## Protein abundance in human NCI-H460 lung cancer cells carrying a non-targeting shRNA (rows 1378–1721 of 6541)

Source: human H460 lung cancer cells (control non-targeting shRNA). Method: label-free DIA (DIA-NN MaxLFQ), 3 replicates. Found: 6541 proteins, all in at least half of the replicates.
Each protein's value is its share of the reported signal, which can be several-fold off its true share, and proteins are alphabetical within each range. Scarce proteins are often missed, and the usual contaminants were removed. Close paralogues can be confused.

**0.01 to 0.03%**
- AAAS (Aladin)
- AARSD1 (Alanyl-tRNA editing protein Aarsd1)
- ABCB10 (ATP-binding cassette sub-family B member 10, mitochondrial)
- ACTN1 (Alpha-actinin-1)
- ACYP1 (Acylphosphatase-1)
- ADAR (Double-stranded RNA-specific adenosine deaminase)
- ADD2 (Beta-adducin)
- ADI1 (Acireductone dioxygenase)
- AGA (N(4)-(beta-N-acetylglucosaminyl)-L-asparaginase)
- ALDOC (Fructose-bisphosphate aldolase C)
- AMPD2 (AMP deaminase 2)
- ANK1 (Ankyrin-1)
- AP1G1 (AP-1 complex subunit gamma-1)
- AP1S1 (AP-1 complex subunit sigma-1A)
- AP3B1 (AP-3 complex subunit beta-1)
- APOO (MICOS complex subunit MIC26)
- ARL2 (ADP-ribosylation factor-like protein 2)
- ARMT1 (Damage-control phosphatase ARMT1)
- ARPC1B (Actin-related protein 2/3 complex subunit 1B)
- ARPP19 (cAMP-regulated phosphoprotein 19)
- ATXN10 (Ataxin-10)
- AUP1 (Lipid droplet-regulating VLDL assembly factor AUP1)
- BID (BH3-interacting domain death agonist)
- BLM (RecQ-like DNA helicase BLM)
- BZW1 (eIF5-mimic protein 2)
- C11orf68 (UPF0696 protein C11orf68)
- C1orf122 (Uncharacterized protein C1orf122)
- CAB39 (Calcium-binding protein 39)
- CCDC86 (Coiled-coil domain-containing protein 86)
- CD2AP (CD2-associated protein)
- CD2BP2 (CD2 antigen cytoplasmic tail-binding protein 2)
- CDC45 (Cell division control protein 45 homolog)
- CDK11A (Cyclin-dependent kinase 11A)
- CDK12 (Cyclin-dependent kinase 12)
- CDK2 (Cyclin-dependent kinase 2)
- CDK2AP1/CDK2AP2 (Cyclin-dependent kinase 2-associated protein 1)
- CDK5 (Cyclin-dependent kinase 5)
- CDK6 (Cyclin-dependent kinase 6)
- CELF2 (CUGBP Elav-like family member 2)
- CHERP (Calcium homeostasis endoplasmic reticulum protein)
- CHMP4B (Charged multivesicular body protein 4b)
- CLINT1 (Clathrin interactor 1)
- CLPP (ATP-dependent Clp protease proteolytic subunit, mitochondrial)
- CMSS1 (Protein CMSS1)
- CNOT1 (CCR4-NOT transcription complex subunit 1)
- COA6 (Cytochrome c oxidase assembly factor 6 homolog)
- COLGALT1 (Procollagen galactosyltransferase 1)
- COPE (Coatomer subunit epsilon)
- COPG1 (Coatomer subunit gamma-1)
- COPG2 (Coatomer subunit gamma-2)
- COPS2 (COP9 signalosome complex subunit 2)
- COPS5 (COP9 signalosome complex subunit 5)
- COPS6 (COP9 signalosome complex subunit 6)
- CORO7 (Coronin-7)
- COX6C (Cytochrome c oxidase subunit 6C)
- CPPED1 (Serine/threonine-protein phosphatase CPPED1)
- CPSF1 (Cleavage and polyadenylation specificity factor subunit 1)
- CPSF3 (Cleavage and polyadenylation specificity factor subunit 3)
- CREG1 (Protein CREG1)
- CROCC (Rootletin)
- CSNK1A1 (Casein kinase I isoform alpha)
- CSTF1 (Cleavage stimulation factor subunit 1)
- CSTF2 (Cleavage stimulation factor subunit 2)
- CTBP1 (C-terminal-binding protein 1)
- CUL1 (Cullin-1)
- CUL3 (Cullin-3)
- CZIB (CXXC motif containing zinc binding protein)
- DARS2 (Aspartate--tRNA ligase, mitochondrial)
- DCTN1 (Dynactin subunit 1)
- DCTN2 (Dynactin subunit 2)
- DCTN3 (Dynactin subunit 3)
- DDX54 (ATP-dependent RNA helicase DDX54)
- DFFA (DNA fragmentation factor subunit alpha)
- DHFR (Dihydrofolate reductase)
- DHX30 (ATP-dependent RNA helicase DHX30)
- DLAT (Dihydrolipoyllysine-residue acetyltransferase component of pyruvate dehydrogenase complex, mitochondrial)
- DNAAF5 (Dynein axonemal assembly factor 5)
- DNAJC2 (DnaJ homolog subfamily C member 2)
- DNAJC7 (DnaJ homolog subfamily C member 7)
- DNAJC9 (DnaJ homolog subfamily C member 9)
- DNMT1 (DNA (cytosine-5)-methyltransferase 1)
- DSTN (Destrin)
- ECHS1 (Enoyl-CoA hydratase, mitochondrial)
- ECPAS (Proteasome adapter and scaffold protein ECM29)
- EED (Polycomb protein EED)
- EFHD2 (EF-hand domain-containing protein D2)
- EIF2A (Eukaryotic translation initiation factor 2A)
- EIF2B2 (Translation initiation factor eIF2B subunit beta)
- EIF2B4 (Translation initiation factor eIF2B subunit delta)
- EIF3M (Eukaryotic translation initiation factor 3 subunit M)
- EPPK1 (Epiplakin)
- ERI1 (3'-5' exoribonuclease 1)
- ERI3 (ERI1 exoribonuclease 3)
- ERLIN2 (Erlin-2)
- ERMP1 (Endoplasmic reticulum metallopeptidase 1)
- ERO1A (ERO1-like protein alpha)
- EXOSC4 (Exosome complex component RRP41)
- FDPS (Farnesyl pyrophosphate synthase)
- FHOD1 (FH1/FH2 domain-containing protein 1)
- FLNB (Filamin-B)
- FOXK1 (Forkhead box protein K1)
- FTH1 (Ferritin heavy chain)
- FTSJ3 (pre-rRNA 2'-O-ribose RNA methyltransferase FTSJ3)
- GATA1 (Erythroid transcription factor)
- GATAD2B (Transcriptional repressor p66-beta)
- GCDH (Glutaryl-CoA dehydrogenase, mitochondrial)
- GLYR1 (Cytokine-like nuclear factor N-PAC)
- GORASP2 (Golgi reassembly-stacking protein 2)
- GP1BB (Platelet glycoprotein Ib beta chain)
- GRN (Progranulin)
- GRSF1 (G-rich sequence factor 1)
- GTF2F2 (General transcription factor IIF subunit 2)
- H3-7 (Histone H3-7)
- HDLBP (Vigilin)
- HEATR1 (HEAT repeat-containing protein 1)
- HEBP2 (Heme-binding protein 2)
- HGS (Hepatocyte growth factor-regulated tyrosine kinase substrate)
- HIBADH (3-hydroxyisobutyrate dehydrogenase, mitochondrial)
- HK1 (Hexokinase-1)
- HK2 (Hexokinase-2)
- HNRNPDL (Heterogeneous nuclear ribonucleoprotein D-like)
- HPRT1 (Hypoxanthine-guanine phosphoribosyltransferase)
- HSDL2 (Hydroxysteroid dehydrogenase-like protein 2)
- HSP90AA4P (Putative heat shock protein HSP 90-alpha A4)
- HSPA14 (Heat shock 70 kDa protein 14)
- HTATIP2 (Protein HTATIP2)
- HTATSF1 (17S U2 SnRNP complex component HTATSF1)
- IDE (Insulin-degrading enzyme)
- IDH3B (Isocitrate dehydrogenase [NAD] subunit beta, mitochondrial)
- IFI35 (Interferon-induced 35 kDa protein)
- IGF2R (Cation-independent mannose-6-phosphate receptor)
- IMP4 (U3 small nucleolar ribonucleoprotein protein IMP4)
- IPO11 (Importin-11)
- IPO9 (Importin-9)
- ISOC2 (Isochorismatase domain-containing protein 2)
- IST1 (IST1 homolog)
- ITPA (Inosine triphosphate pyrophosphatase)
- IWS1 (Protein IWS1 homolog)
- KIAA1143 (Uncharacterized protein KIAA1143)
- KIF2A (Kinesin-like protein KIF2A)
- KPNA3 (Importin subunit alpha-4)
- LARP7 (La-related protein 7)
- LARS2 (Leucine--tRNA ligase, mitochondrial)
- LAS1L (Ribosomal biogenesis protein LAS1L)
- LETM1 (Mitochondrial proton/calcium exchanger protein)
- LIN28A (Protein lin-28 homolog A)
- LSM14A (Protein LSM14 homolog A)
- LSM4 (U6 snRNA-associated Sm-like protein LSm4)
- LSM6 (U6 snRNA-associated Sm-like protein LSm6)
- LSS (Lanosterol synthase)
- LUC7L (Putative RNA-binding protein Luc7-like 1)
- MAGEB2 (Melanoma-associated antigen B2)
- MAP1B (Microtubule-associated protein 1B)
- MBD3 (Methyl-CpG-binding domain protein 3)
- MBNL1 (Muscleblind-like protein 1)
- ME1 (NADP-dependent malic enzyme)
- MEMO1 (Protein MEMO1)
- MEPCE (7SK snRNA methylphosphate capping enzyme)
- MOB1B/MOB1A (MOB kinase activator 1B)
- MRPL14 (Large ribosomal subunit protein uL14m)
- MRPL16 (Large ribosomal subunit protein uL16m)
- MRPL18 (Large ribosomal subunit protein uL18m)
- MRPL27 (Large ribosomal subunit protein bL27m)
- MRPL35 (Large ribosomal subunit protein bL35m)
- MRPL45 (Large ribosomal subunit protein mL45)
- MRPL47 (Large ribosomal subunit protein uL29m)
- MRPL53 (Large ribosomal subunit protein mL53)
- MRPL9 (Large ribosomal subunit protein bL9m)
- MRPS18B (Small ribosomal subunit protein mS40)
- MRPS23 (Small ribosomal subunit protein mS23)
- MRPS25 (Small ribosomal subunit protein mS25)
- MRPS27 (Small ribosomal subunit protein mS27)
- MRPS7 (Small ribosomal subunit protein uS7m)
- MT-ND4 (NADH-ubiquinone oxidoreductase chain 4)
- MTHFS (5-formyltetrahydrofolate cyclo-ligase)
- MYADM (Myeloid-associated differentiation marker)
- MYBBP1A (Myb-binding protein 1A)
- NAA50 (N-alpha-acetyltransferase 50)
- NADK2 (NAD kinase 2, mitochondrial)
- NAE1 (NEDD8-activating enzyme E1 regulatory subunit)
- NCBP2 (Nuclear cap-binding protein subunit 2)
- NDUFA13 (NADH dehydrogenase [ubiquinone] 1 alpha subcomplex subunit 13)
- NDUFA7 (NADH dehydrogenase [ubiquinone] 1 alpha subcomplex subunit 7)
- NDUFA8 (NADH dehydrogenase [ubiquinone] 1 alpha subcomplex subunit 8)
- NDUFAF2 (NADH dehydrogenase [ubiquinone] 1 alpha subcomplex assembly factor 2)
- NDUFAF3 (NADH dehydrogenase [ubiquinone] 1 alpha subcomplex assembly factor 3)
- NDUFB5 (NADH dehydrogenase [ubiquinone] 1 beta subcomplex subunit 5, mitochondrial)
- NDUFB8 (NADH dehydrogenase [ubiquinone] 1 beta subcomplex subunit 8, mitochondrial)
- NDUFS5 (NADH dehydrogenase [ubiquinone] iron-sulfur protein 5)
- NGDN (Neuroguidin)
- NHERF1 (Na(+)/H(+) exchange regulatory cofactor NHE-RF1)
- NIFK (MKI67 FHA domain-interacting nucleolar phosphoprotein)
- NIPSNAP3A (Protein NipSnap homolog 3A)
- NOC4L (Nucleolar complex protein 4 homolog)
- NOL10 (Nucleolar protein 10)
- NOP10 (H/ACA ribonucleoprotein complex subunit 3)
- NOP14 (Nucleolar protein 14)
- NPC2 (NPC intracellular cholesterol transporter 2)
- NSUN4 (5-cytosine rRNA methyltransferase NSUN4)
- NUBP1 (Cytosolic Fe-S cluster assembly factor NUBP1)
- NUDT19 (Acyl-coenzyme A diphosphatase NUDT19)
- NUDT4B (Diphosphoinositol polyphosphate phosphohydrolase NUDT4B)
- NUP153 (Nuclear pore complex protein Nup153)
- NUP160 (Nuclear pore complex protein Nup160)
- NUP43 (Nucleoporin Nup43)
- NUP54 (Nucleoporin p54)
- NUP85 (Nuclear pore complex protein Nup85)
- OSBP (Oxysterol-binding protein 1)
- OXCT1 (Succinyl-CoA:3-ketoacid coenzyme A transferase 1, mitochondrial)
- PAAF1 (Proteasomal ATPase-associated factor 1)
- PAK1IP1 (p21-activated protein kinase-interacting protein 1)
- PBDC1 (Protein PBDC1)
- PCBD1 (Pterin-4-alpha-carbinolamine dehydratase)
- PCNP (PEST proteolytic signal-containing nuclear protein)
- PCTP (Phosphatidylcholine transfer protein)
- PDCD6 (Programmed cell death protein 6)
- PDS5A (Sister chromatid cohesion protein PDS5 homolog A)
- PDXK (Pyridoxal kinase)
- PEF1 (Peflin)
- PEPD (Xaa-Pro dipeptidase)
- PGP (Glycerol-3-phosphate phosphatase)
- PHPT1 (14 kDa phosphohistidine phosphatase)
- PIP4K2A (Phosphatidylinositol 5-phosphate 4-kinase type-2 alpha)
- PITHD1 (PITH domain-containing protein 1)
- PLAA (Phospholipase A-2-activating protein)
- PLBD2 (Putative phospholipase B-like 2)
- POLR2B (DNA-directed RNA polymerase II subunit RPB2)
- POLR3A (DNA-directed RNA polymerase III subunit RPC1)
- POMP (Proteasome maturation protein)
- POR (NADPH--cytochrome P450 reductase)
- PPIL2 (RING-type E3 ubiquitin-protein ligase PPIL2)
- PPM1F (Protein phosphatase 1F)
- PPP1CC (Serine/threonine-protein phosphatase PP1-gamma catalytic subunit)
- PPP2R2A (Serine/threonine-protein phosphatase 2A 55 kDa regulatory subunit B alpha isoform)
- PPP3CA (Protein phosphatase 3 catalytic subunit alpha)
- PPP4C (Serine/threonine-protein phosphatase 4 catalytic subunit)
- PPP5C (Serine/threonine-protein phosphatase 5)
- PPP6R3 (Serine/threonine-protein phosphatase 6 regulatory subunit 3)
- PREB (Guanine nucleotide-exchange factor SEC12)
- PRKACA (cAMP-dependent protein kinase catalytic subunit alpha)
- PRKAG1 (5'-AMP-activated protein kinase subunit gamma-1)
- PRMT3 (Protein arginine N-methyltransferase 3)
- PRPF31 (U4/U6 small nuclear ribonucleoprotein Prp31)
- PRPF4 (U4/U6 small nuclear ribonucleoprotein Prp4)
- PRPS2 (Ribose-phosphate pyrophosphokinase 2)
- PSMB7 (Proteasome subunit beta type-7)
- PSMD9 (26S proteasome non-ATPase regulatory subunit 9)
- PSMF1 (Proteasome inhibitor PI31 subunit)
- PSMG1 (Proteasome assembly chaperone 1)
- PTPN11 (Tyrosine-protein phosphatase non-receptor type 11)
- PTRHD1 (Putative peptidyl-tRNA hydrolase PTRHD1)
- PUM1 (Pumilio homolog 1)
- PUM3 (Pumilio homolog 3)
- PURA (Transcriptional activator protein Pur-alpha)
- QDPR (Dihydropteridine reductase)
- QPRT (Nicotinate-nucleotide pyrophosphorylase [carboxylating])
- RANBP9 (Ran-binding protein 9)
- RAP1GDS1 (Rap1 GTPase-GDP dissociation stimulator 1)
- RBM10 (RNA-binding protein 10)
- RBM27 (RNA-binding protein 27)
- RBM34 (RNA-binding protein 34)
- RDH13 (Retinol dehydrogenase 13)
- RFC5 (Replication factor C subunit 5)
- RFK (Riboflavin kinase)
- RHOT2 (Mitochondrial Rho GTPase 2)
- RNF126 (E3 ubiquitin-protein ligase RNF126)
- RNMT (mRNA cap guanine-N(7) methyltransferase)
- RPA1 (Replication protein A 70 kDa DNA-binding subunit)
- RPL21 (Large ribosomal subunit protein eL21)
- RRP15 (RRP15-like protein)
- RSU1 (Ras suppressor protein 1)
- RTCA (RNA 3'-terminal phosphate cyclase)
- RTRAF (RNA transcription, translation and transport factor protein)
- SAFB2 (Scaffold attachment factor B2)
- SAMSN1 (SAM domain-containing protein SAMSN-1)
- SART1 (U4/U6.U5 tri-snRNP-associated protein 1)
- SCAF1 (Splicing factor, arginine/serine-rich 19)
- SEC16A (Protein transport protein Sec16A)
- SEC22B (Vesicle-trafficking protein SEC22b)
- SEC62 (Translocation protein SEC62)
- SEPTIN11 (Septin-11)
- SF1 (Splicing factor 1)
- SF3B4 (Splicing factor 3B subunit 4)
- SF3B5 (Splicing factor 3B subunit 5)
- SF3B6 (Splicing factor 3B subunit 6)
- SH3GLB2 (Endophilin-B2)
- SLC25A13 (Electrogenic aspartate/glutamate antiporter SLC25A13, mitochondrial)
- SLC25A21 (Mitochondrial 2-oxodicarboxylate carrier)
- SMAP2 (Stromal membrane-associated protein 2)
- SMARCA4 (SWI/SNF-related matrix-associated actin-dependent regulator of chromatin subfamily A member 4)
- SNX2 (Sorting nexin-2)
- SPTLC1 (Serine palmitoyltransferase 1)
- SRP14 (Signal recognition particle 14 kDa protein)
- SRP19 (Signal recognition particle 19 kDa protein)
- SRSF4 (Serine/arginine-rich splicing factor 4)
- SSR4 (Translocon-associated protein subunit delta)
- STIM1 (Stromal interaction molecule 1)
- STOM (Stomatin)
- STUB1 (E3 ubiquitin-protein ligase CHIP)
- SUCLG2 (Succinate--CoA ligase [GDP-forming] subunit beta, mitochondrial)
- SUPT4H1 (Transcription elongation factor SPT4)
- SUPV3L1 (ATP-dependent RNA helicase SUPV3L1, mitochondrial)
- SYPL1 (Synaptophysin-like protein 1)
- TBCB (Tubulin-folding cofactor B)
- TBCD (Tubulin-specific chaperone D)
- THOC6 (THO complex subunit 6)
- THUMPD3 (tRNA (guanine(6)-N(2))-methyltransferase THUMP3)
- TIMM9 (Mitochondrial import inner membrane translocase subunit Tim9)
- TK1 (Thymidine kinase, cytosolic)
- TM9SF2 (Transmembrane 9 superfamily member 2)
- TMSB10 (Thymosin beta-10)
- TNPO2 (Transportin-2)
- TOR1AIP1 (Torsin-1A-interacting protein 1)
- TPMT (Thiopurine S-methyltransferase)
- TSFM (Elongation factor Ts, mitochondrial)
- TTC1 (Tetratricopeptide repeat protein 1)
- UBFD1 (Ubiquitin domain-containing protein UBFD1)
- UBLCP1 (Ubiquitin-like domain-containing CTD phosphatase 1)
- UCHL3 (Ubiquitin carboxyl-terminal hydrolase isozyme L3)
- UFD1 (Ubiquitin recognition factor in ER-associated degradation protein 1)
- UGP2 (UTP--glucose-1-phosphate uridylyltransferase)
- UQCRQ (Cytochrome b-c1 complex subunit 8)
- USP15 (Ubiquitin carboxyl-terminal hydrolase 15)
- USP39 (Ubiquitin carboxyl-terminal hydrolase 39)
- USP5 (Ubiquitin carboxyl-terminal hydrolase 5)
- USP9X (Ubiquitin carboxyl-terminal hydrolase 9X)
- UTP11 (Probable U3 small nucleolar RNA-associated protein 11)
- UTP14A (U3 small nucleolar RNA-associated protein 14 homolog A)
- UTP15 (U3 small nucleolar RNA-associated protein 15 homolog)
- VAMP2 (Vesicle-associated membrane protein 2)
- VEZF1 (Vascular endothelial zinc finger 1)
- VPS4A (Vacuolar protein sorting-associated protein 4A)
- VTA1 (Vacuolar protein sorting-associated protein VTA1 homolog)
- WBP11 (WW domain-binding protein 11)
- WDR48 (WD repeat-containing protein 48)
- WDR5 (WD repeat-containing protein 5)
- WDR74 (WD repeat-containing protein 74)
- WDR75 (WD repeat-containing protein 75)
- YOD1 (Ubiquitin thioesterase OTU1)
- ZC3H11A (Zinc finger CCCH domain-containing protein 11A)
- ZC3H14 (Zinc finger CCCH domain-containing protein 14)
- ZFPL1 (Zinc finger protein-like 1)
- ZNF326 (DBIRD complex subunit ZNF326)
- ZRANB2 (Zinc finger Ran-binding domain-containing protein 2)